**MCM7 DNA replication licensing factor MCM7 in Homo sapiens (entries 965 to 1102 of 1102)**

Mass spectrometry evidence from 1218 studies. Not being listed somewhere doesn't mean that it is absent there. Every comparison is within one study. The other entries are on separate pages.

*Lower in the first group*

- day 14 of neuronal differentiation vs undifferentiated iPSCs — human KOLF2.1J iPSCs differentiated into neurons in culture — 17x (n=5)
- day 21 of neuronal differentiation vs undifferentiated iPSCs — human KOLF2.1J iPSCs differentiated into neurons in culture — 13x (n=5)
- day 28 of neuronal differentiation vs undifferentiated iPSCs — human KOLF2.1J iPSCs differentiated into neurons in culture — 13x (n=5)
- day 3 vs day 0 of doxycycline-induced NGN3 differentiation — human NGN3-inducible iPSC-derived neurons (NGN3m line) differentiated in culture — 1.5x (n=3)
- day 5 vs day 0 of doxycycline-induced NGN3 differentiation — human NGN3-inducible iPSC-derived neurons (NGN3m line) differentiated in culture — 2.8x (n=3)
- day 5 vs day 3 of doxycycline-induced NGN3 differentiation — human NGN3-inducible iPSC-derived neurons (NGN3m line) differentiated in culture — 1.9x (n=3)
- day 4 of differentiation vs day 0 iPSCs — human Ff-I01 iPSCs differentiated into hepatocyte-like cells in 2D culture — 2.6x (n=2)
- day 7 of differentiation vs day 0 iPSCs — human Ff-I01 iPSCs differentiated into hepatocyte-like cells in 2D culture — 3x (n=3)
- day 9 of differentiation vs day 0 iPSCs — human Ff-I01 iPSCs differentiated into hepatocyte-like cells in 2D culture — 3.7x (n=3)
- day 11 of differentiation vs day 0 iPSCs — human Ff-I01 iPSCs differentiated into hepatocyte-like cells in 2D culture — 5.1x (n=3); this study has 3 more such comparisons
- basal-out suspension culture vs Matrigel culture, both in differentiation medium for 6 days — human jejunal enteroids derived from adult stem cells — 2.2x (n=4)
- apical-out suspension culture vs Matrigel culture, both in differentiation medium for 6 days — human jejunal enteroids derived from adult stem cells — 19x (n=4)
- MYLIP knockdown vs non-targeting control — lysosomes isolated by Lyso-IP from human K562 CRISPRi cells (total lysosomal extract) — 1.5x (n=3)
- ATP6V1E1 knockdown vs non-targeting control — lysosomes isolated by Lyso-IP from human K562 CRISPRi cells (total lysosomal extract) — 2.4x (n=3)
- 50 µM forskolin (24 h) vs ethanol solvent control — human KGN granulosa tumor cells — 1.8x (n=3)
- differentiation day 1 (24 h) vs proliferating myoblasts (day -1) — immortalized human KM155C25 skeletal muscle satellite cells — 1.5x (n=3)
- differentiation day 2 (48 h) vs proliferating myoblasts (day -1) — immortalized human KM155C25 skeletal muscle satellite cells — 2x (n=3)
- differentiation day 3 (72 h) vs proliferating myoblasts (day -1) — immortalized human KM155C25 skeletal muscle satellite cells — 2.4x (n=3)
- differentiation day 4 (96 h) vs proliferating myoblasts (day -1) — immortalized human KM155C25 skeletal muscle satellite cells — 2.5x (n=3)
- 10 nM R1881 vs ethanol vehicle — human LNCaP cells grown in charcoal-stripped serum medium — 4.3x (n=3)
- day 15 of differentiation vs day 0, wild type — human LUHMES cells differentiated towards neurons in culture — 5.3x (n=3)
- CL1-5 cell line vs CL1-0 cell line — membrane proteins from human lung adenocarcinoma cell lines — 1.8x (n=3)
- M1 macrophages vs monocytes — monocyte-derived myeloid cells from healthy human blood donors vs monocytes from healthy human blood donors — 4.6x (n=3)
- TGF-β1 (10 days) vs untreated — human MCF10A cells — 1.4x (n=2)
- FGF2 (24 h) vs control — human MCF-7 breast cancer cells — 1.6x (n=3)
- STARD7 shRNA knockdown vs control shRNA — human MCF7 breast cancer cells — 1.8x (n=3)
- PLXNB2 siRNA knockdown vs control siRNA, both as clusters — human MDA-MB-231 breast cancer cells — 1.6x (n=3)
- CD44 siRNA knockdown vs control — human MDA-MB-231 breast cancer cells — 1.5x (n=3)
- palbociclib (7 days) vs DMSO, in serum-containing medium — human MDA-MB-231 breast cancer cells — 1.8x (n=2)
- palbociclib (7 days) vs DMSO, serum-free medium for the last 24 h — human MDA-MB-231 breast cancer cells — 1.7x (n=3)
- palbociclib (7 days) vs DMSO — serum-free culture medium of human MDA-MB-231 breast cancer cells — 1.3x (n=3)
- doxycycline-induced CTTN knockdown vs uninduced — Mel-167 circulating melanoma tumor cell line with doxycycline-inducible CTTN shRNA — 1.7x (n=3)
- doxycycline-induced EWSR1-FLI1 knockdown vs untreated — human MHH-ES-1 Ewing sarcoma cells with doxycycline-inducible EWSR1-FLI1 shRNA — 3.1x (n=3)
- palbociclib (24 h) vs DMSO — human MM.1S multiple myeloma cells — 1.4x (n=2)
- differentiation time point 10 vs time point 1 — human iPSC-derived patterned motor neurons — 2.8x (n=2)
- day 10 vs day 1 of differentiation, without IGF1 — primary human myotubes differentiated in culture from skeletal muscle myoblasts in serum-free medium — 8.5x (n=4)
- day 10 vs day 1 of differentiation, with IGF1 — primary human myotubes differentiated in culture from skeletal muscle myoblasts in serum-free medium — 5.8x (n=4)
- neural progenitor cells vs pluripotent stem cells — neural progenitor cells differentiated from human induced pluripotent stem cells vs human induced pluripotent stem cells — 2.2x (n=6)
- doxycycline-induced CDS2 knockout vs DMSO vehicle — human OMM2.5 uveal melanoma cells expressing Cas9 with a doxycycline-inducible CDS2 sgRNA — 1.6x (n=3)
- BCL2 inhibitor (72 h) vs DMSO — human high-grade serous ovarian cancer cells — 2.3x (n=3)
- MEK inhibitor (72 h) vs DMSO — human high-grade serous ovarian cancer cells — 1.8x (n=3)
- RMC-7977 (168 h) vs DMSO — human PANC-1 pancreatic cancer cells — 1.6x (n=3)
- sotorasib (5 days) vs DMSO — human pancreatic ductal adenocarcinoma cells — 1.8x (n=3)
- JWJ-01-306 (5 days) vs DMSO — human pancreatic ductal adenocarcinoma cells — 1.5x (n=3)
- day 59 duct-like organoids vs day 13 pancreatic progenitors — pancreatic cells differentiated in vitro from human embryonic stem cell line HUES8 — 2.1x (n=3)
- PC3 prostate cancer cells vs benign RWPE-1 cells, both in MEM — human PC3 prostate cancer cells vs human RWPE-1 benign prostate epithelial cells — 1.8x (n=3)
- compound T (48 h) vs DMSO — human PC3 cells — 1.5x (n=3)
- β-boswellic acid (50 µM, 48 h) vs untreated — human PC-3 prostate cancer cells — 1.8x (n=3)
- doxycycline-induced EWSR1-FLI1 knockdown vs untreated — human RD-ES Ewing sarcoma cells with doxycycline-inducible EWSR1-FLI1 shRNA — 1.7x (n=3)
- day 3 vs day 0 of neuronal induction, 2D culture — human ReNcell neural stem cells differentiated into neurons — 2.8x (n=2)
- day 8 vs day 0 of neuronal induction, 2D culture — human ReNcell neural stem cells differentiated into neurons — 6.1x (n=2)
- day 18 vs day 0 of neuronal induction, 2D culture — human ReNcell neural stem cells differentiated into neurons — 4.6x (n=2)
- day 3 vs day 0 of neuronal induction, 3D culture — human ReNcell neural stem cells differentiated into neurons — 2.4x (n=2); this study has 2 more such comparisons
- palbociclib 6 days vs 2 days — human RPE1 cells arrested in G1 with palbociclib — 1.4x (n=3)
- 10 µM TBBPA vs DMSO (4 days) — in vitro differentiated human SGBS adipocytes — 2.2x (n=4)
- 10 µM TBBPS vs DMSO (4 days) — in vitro differentiated human SGBS adipocytes — 1.7x (n=4)
- 10 µM TCBPA vs DMSO (4 days) — in vitro differentiated human SGBS adipocytes — 2.2x (n=4)
- rosiglitazone vs DMSO (8 days) — in vitro differentiated human SGBS adipocytes — 1.8x (n=3); this study has 3 more such comparisons
- differentiated vs undifferentiated, wild type — human SH-SY5Y neuroblastoma cells — 1.8x (n=3)
- retinoic acid in 10% FBS for 6 days vs undifferentiated — human SH-SY5Y neuroblastoma cells — 1.7x (n=3)
- retinoic acid then retinoic acid plus TPA in 10% FBS for 6 days vs undifferentiated — human SH-SY5Y neuroblastoma cells — 2.8x (n=3)
- differentiation for 10 days vs undifferentiated, wild type — human SH-SY5Y neuroblastoma cells — 8.7x (n=3)
- 10-fold excess cysteine vs complete medium (24 h) — human SKBR3 cells — 1.8x (n=3)
- oxaliplatin vs untreated, both with scramble siRNA — human SW620 colorectal cancer cells — 2.3x (n=3)
- oxaliplatin vs untreated, both with OGT knockdown — human SW620 colorectal cancer cells — 2.2x (n=3)
- chronic vs acute stimulation at day 6 — in vitro stimulated primary human T cells — 1.7x (n=3)
- day 90 vs day 60 — intact dorsal forebrain-enriched telencephalic organoids grown from human H9 embryonic stem cells — 1.4x (n=3)
- hypospermatogenesis vs obstructive azoospermia with normal spermatogenesis — formalin-fixed paraffin-embedded testis biopsies from men with azoospermia — 1.5x (n=9)
- Sertoli cell only syndrome vs obstructive azoospermia with normal spermatogenesis — formalin-fixed paraffin-embedded testis biopsies from men with azoospermia — 1.7x (n=9)
- PMA (24 h) vs untreated, in CAPN2 knockout cells — human CAPN2-knockout THP-1 cells — 1.8x (n=4)
- TNF plus cycloheximide (4 h) vs before treatment — culture supernatant of human THP-1 cells — 7.7x (n=4)
- TNF plus cycloheximide (24 h) vs before treatment — culture supernatant of human THP-1 cells — 6x (n=4)
- PMA-differentiated M0 macrophages vs undifferentiated THP-1 monocytes — PMA-differentiated human THP-1 macrophages vs human THP-1 cells — 7x (n=3)
- M1-like polarization (IFN-gamma + LPS) vs M0 macrophages — PMA-differentiated human THP-1 macrophages — 1.5x (n=3)
- Nutlin-3a (24 h) vs DMSO, in RFX7 knock-out cells — human U2OS osteosarcoma cells — 1.6x (n=10)
- H2O2 (5 min) vs untreated — chromatin fraction of human U2OS cells — 1.6x (n=4)
- H2O2 (20 min) vs untreated — chromatin fraction of human U2OS cells — 2x (n=4)
- H2O2 (60 min) vs untreated — chromatin fraction of human U2OS cells — 1.8x (n=4)
- 1 mM glyoxal (48 h) vs untreated — primary human umbilical vein endothelial cells (HUVEC) — 1.8x (n=4)
- 1 mM glyoxal (48 h) vs untreated — primary human umbilical vein endothelial cells (HUVEC) cultured in vitro — 1.7x (n=4)
- TBXT-inhibiting DARPin D4 vs control DARPin E3_5, both with non-targeting sgRNA — human UM-Chor1 chordoma cells expressing Cas9 — 2.5x (n=3)
- TBXT-inhibiting DARPin D4 vs control DARPin E3_5, both with IGFBP3 knockout — human UM-Chor1 chordoma cells expressing Cas9 — 2.3x (n=3)
- TA shRNA knockdown vs no knockdown, both with doxycycline for 9 days — human WaGa Merkel cell carcinoma cells — 1.8x (n=3)
- TA shRNA knockdown vs wild type (10 days) — human WaGa Merkel cell carcinoma cells — 1.8x (n=3)
- aging vs control — human WI-38 fibroblast cells — 14x

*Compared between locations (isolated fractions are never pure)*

- embryonal carcinoma cells vs foreskin fibroblasts — Homo sapiens — 9.9x higher (n=3)
- immune-enriched vs tumor-enriched cellular neighborhood — archival FFPE triple-negative breast cancer tissue, laser-microdissected cellular neighborhoods — 3.3x lower (n=4)
- cancer-associated fibroblasts vs cancer cell lines — Homo sapiens — 2.8x lower (n=3)
- DCX-YFP high vs DCX-YFP negative cells, time point 1 — FACS-sorted cells from human cerebral organoids carrying a DCX-YFP reporter — 4.2x lower (n=3)
- DCX-YFP positive vs negative cells, time point 2 — FACS-sorted cells from human cerebral organoids carrying a DCX-YFP reporter — 7.2x lower (n=3)
- cortical plate vs ventricular zone — microdissected layers of human developing neocortex — 52x lower (n=4, technical repeats)
- nucleus vs cytoplasm in mock-infected cells — Homo sapiens cultured cells — 3.6x higher (n=4)
- exomeres vs extracellular vesicle pellet, 2D culture — conditioned medium of human DiFi colorectal cancer cells — 12x lower (n=3)
- supermeres vs extracellular vesicle pellet, 2D culture — conditioned medium of human DiFi colorectal cancer cells — quantified only in EV pellet 2D (n=3)
- supermeres vs extracellular vesicle pellet, 3D culture — conditioned medium of human DiFi colorectal cancer cells — quantified only in EV pellet 3D (n=3)
- embryonic stem cells vs foreskin fibroblasts — Homo sapiens — 13x higher (n=3)
- FOXJ1-positive vs FOXJ1-negative epithelium — laser-microdissected epithelial cells from human fallopian tube lesions and high-grade serous carcinoma — 2.4x lower (n=25)
- fibroblasts vs iPSCs — Homo sapiens — 2.6x lower (n=3)
- foreskin fibroblasts vs H9 embryonic stem cells — Homo sapiens — 2.2x lower (n=3)
- foreskin fibroblasts vs HS980 embryonic stem cells — Homo sapiens — 1.9x lower (n=3)
- nuclear vs cytoplasmic fraction, mock-infected — Homo sapiens foreskin fibroblasts — 4.6x higher (n=3)
- nuclear fraction vs cytoplasmic fraction — Homo sapiens HEK293F cells — 2.3x higher (n=4)
- microsomes vs cell lysate — human HEK293T cells expressing cleavable epitope-tagged SEC61b — 1.3x lower (n=3)
- HepG2 cells vs PH5CH hepatocytes — Homo sapiens — 2.6x lower (n=3)
- HT-29 cells vs iPSCs — Homo sapiens — 1.5x lower (n=3)
- HUVECs vs iPSCs — Homo sapiens — 9.9x lower (n=3)
- KURAMOCHI vs OVSAHO cells — Homo sapiens — 1.9x higher (n=6)
- KURAMOCHI vs CAOV3 cells — Homo sapiens — 1.6x lower (n=6)
- CD44-negative GLAST-negative oligodendrocyte-like cells vs CD44-positive GLAST-positive astrocyte-like cells — sorted cells of the IDH1-mutant astrocytoma-derived line LGG275 after growth factor withdrawal — 1.9x higher (n=3)
- liver sinusoidal endothelial cells vs hepatocytes — Homo sapiens — 25x higher (n=3)
- low-density vs normal-density neutrophils, both from G-CSF-treated donors — Homo sapiens — 34x higher (n=6)
- low-density vs normal-density neutrophils, both after surgery — Homo sapiens — 34x higher (n=4)
- MoVes vs small EVs — extracellular vesicles from human MDA-MB-231 breast cancer cells — 6.5x lower (n=3)
- nucleus vs whole cell input — human neural stem cells — 2.6x lower (n=4)
- nucleus vs cytosol — human neural stem cells — 3x lower (n=4)
- hSYN1::dTomato+ neurons vs SOX2::EGFP+ progenitors at day 40 — Homo sapiens — 4.5x lower (n=3)
- hSYN1::dTomato+ neurons vs SOX2::EGFP+ progenitors at day 60 — Homo sapiens — 3.9x lower (n=3)
- hSYN1::dTomato+ neurons vs SOX2::EGFP+ progenitors at day 90 — Homo sapiens — 3.3x lower (n=3)
- hSYN1::dTomato+ neurons vs SOX2::EGFP+ progenitors at day 120 — Homo sapiens — 3.5x lower (n=3)
- PC3 vs 22RV1 cells, both vehicle controls in full medium — Homo sapiens — 1.6x higher (n=2)
- regulatory T cells vs conventional CD4+ T cells — Homo sapiens — 2.9x higher (n=3)
- RKO cells vs iPSCs — Homo sapiens — 1.5x lower (n=3)
- skull vs pelvis — Homo sapiens — 1.6x lower (n=15)
- small extracellular vesicles vs cell lysate — human SW480 colorectal cancer cells — quantified only in SW480 lysate (n=3)
- small membrane-bound remnants vs cell lysate — human SW480 colorectal cancer cells — 15x lower (n=3)
- small membrane-bound remnants vs cell lysate — human SW620 colorectal cancer cells — 58x lower (n=3)

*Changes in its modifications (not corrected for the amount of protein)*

- S121 phosphorylation (P33993): 10 µM ALGERNON (72 h) vs untreated — human U251 glioblastoma cells — 1.9x higher (n=4)
- S365 phosphorylation (P33993): YBX1 shRNA knockdown vs non-targeting shRNA — human HEL erythroleukemia cells carrying JAK2 V617F — 6.4x higher (n=4)
- S500 phosphorylation (P33993): cisplatin for 24 h vs untreated, V5 control cells — human OVCAR5 ovarian cancer cells — 2.6x lower (n=4)
- S500 phosphorylation (P33993): cisplatin for 24 h vs untreated, V5-CT45 cells — human OVCAR5 ovarian cancer cells — 2.7x lower (n=4)
- S500 phosphorylation (P33993): DYRK1A(WT)-SFB overexpression vs parental — human RPE-1 retinal pigment epithelial cells — 2.5x lower (n=4)
- S500 phosphorylation (P33993): kinase-dead DYRK1A(K188R)-SFB vs wild-type DYRK1A-SFB overexpression — human RPE-1 retinal pigment epithelial cells — 1.9x higher (n=4)
- S500 phosphorylation (P33993): 10 µM L41 (72 h) vs untreated — human U251 glioblastoma cells — 2.2x higher (n=4)
- S500 phosphorylation (P33993): 10 µM ALGERNON (72 h) vs untreated — human U251 glioblastoma cells — 2.2x higher (n=4)
- S678 phosphorylation (P33993): okadaic acid vs untreated — human retinal pigment epithelial cells — 1.8x higher (n=3)
- S678 phosphorylation (P33993): LB-100 (4 µM, 12 h) vs untreated — human SW-480 colorectal adenocarcinoma cells — 3.2x higher (n=4)
- Y600 phosphorylation (P33993): imatinib-resistant ImR vs parental K562, both drug-free — human K562 chronic myeloid leukemia cells and their imatinib-resistant derivative ImR — 17x higher (n=4)
- Y600 phosphorylation (P33993): imatinib vs untreated in K562 — human K562 chronic myeloid leukemia cells and their imatinib-resistant derivative ImR — 2.8x higher (n=4)